Title: Possible Inv protein (Rv1566c), Mycobacterium tuberculosis

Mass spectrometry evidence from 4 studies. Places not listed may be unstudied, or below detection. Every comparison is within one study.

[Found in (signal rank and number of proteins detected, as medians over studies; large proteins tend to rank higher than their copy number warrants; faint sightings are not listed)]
• cultured cells [no. 1200 of 2600 (3 studies, 1100 to 1300)]

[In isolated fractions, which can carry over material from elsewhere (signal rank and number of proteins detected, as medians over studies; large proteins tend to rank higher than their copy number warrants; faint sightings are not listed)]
• cultured cells, culture medium [no. 27 of 730 (1 study)]

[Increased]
• acid stress pH 4.5 vs pH 6.5 — culture filtrate of Mycobacterium tuberculosis clinical isolate S169 cultures — 1.9× (n=3)

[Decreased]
• corramycin (0.125x MIC, 5 d) vs DMSO — Mycobacterium tuberculosis H37Ra cells grown in 7H9 medium with OADC — 2.2× (n=4)